== Wilms tumor protein (WT1), Homo sapiens [P19544] ==

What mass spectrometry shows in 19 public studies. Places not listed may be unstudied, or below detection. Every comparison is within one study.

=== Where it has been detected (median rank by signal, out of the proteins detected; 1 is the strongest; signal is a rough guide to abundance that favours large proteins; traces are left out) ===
- ovarian carcinoma; rank 2500 of 4400 (1 study)
- K562 cells; rank 4100 of 8100 (5 studies, 2400 to 5600)
- T-ALL cells; rank 4300 of 7500 (1 study)
- ovarian tumor; rank 4700 of 8100 (2 studies, 3700 to 5800)
- OVCAR-3 cells; rank 5100 of 8700 (2 studies, 4000 to 6200)
- HCT116 cells; rank 7600 of 11000 (1 study)

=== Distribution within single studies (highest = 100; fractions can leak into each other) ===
- KARPAS-45 cells 100, BE-13 cells 68, ALL-PO cells 43, HPB-ALL cells 40, down to NALM-16 cells 2

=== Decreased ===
- Torin vs DMSO [cultured human cells (FamC set)]: 1.4x (n=4)
- imatinib-resistant ImR vs parental K562, both drug-free [human K562 chronic myeloid leukemia cells and their imatinib-resistant derivative ImR]: 1.8x (n=4)
- imatinib vs untreated in K562 [human K562 chronic myeloid leukemia cells and their imatinib-resistant derivative ImR]: 2.2x (n=4)
- 100 nM crenolanib vs DMSO control [human MOLM-14 acute myeloid leukemia cells]: 2.5x (n=3)
- crenolanib plus HPI-1 combination vs DMSO control [human MOLM-14 acute myeloid leukemia cells]: 1.7x (n=3)
- wheldone (1 µM, 24 h) vs DMSO [human OVCAR3 ovarian cancer cells]: 1.5x (n=3)

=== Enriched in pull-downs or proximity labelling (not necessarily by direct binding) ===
- PRICKLE2 miniTurboID vs miniTurboID alone [streptavidin pull-downs of biotinylated proteins from human HEK293 T-REx cells expressing miniTurboID-V5]: quantified only in PRICKLE2 bait (n=5)
- C/EBPα p30-BirA vs BirA alone [neutravidin pull-downs of biotinylated proteins from human NB4 cells expressing BirA ligase]: 2.5x (n=4)

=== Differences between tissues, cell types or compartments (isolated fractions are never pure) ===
- FOXJ1-positive vs FOXJ1-negative epithelium [laser-microdissected epithelial cells from human fallopian tube lesions and high-grade serous carcinoma]: 1.9x lower (n=25)